Title: Danio rerio stx1b – Syntaxin-1B

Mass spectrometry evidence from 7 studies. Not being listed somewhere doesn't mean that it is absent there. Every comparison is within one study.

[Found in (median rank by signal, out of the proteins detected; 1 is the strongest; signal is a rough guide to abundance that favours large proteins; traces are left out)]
  tectum and habenula	rank 45 of 720 (1 study)
  telencephalon	rank 47 of 700 (1 study)
  medulla oblongata	rank 45 of 580 (1 study)
  eye	rank 190 of 2700 (1 study)
  embryo	rank 300 of 1500 (1 study)
  larval trunk	rank 1100 of 5700 (1 study)
  larva	rank 570 of 1300 (1 study)
  atrium	rank 2800 of 5300 (1 study)

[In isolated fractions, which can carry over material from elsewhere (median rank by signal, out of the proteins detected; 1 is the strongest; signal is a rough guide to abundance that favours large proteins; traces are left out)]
  brain, myelin	rank 64 of 480 (1 study)
  retina photoreceptors, outer segments	rank 130 of 1000 (1 study)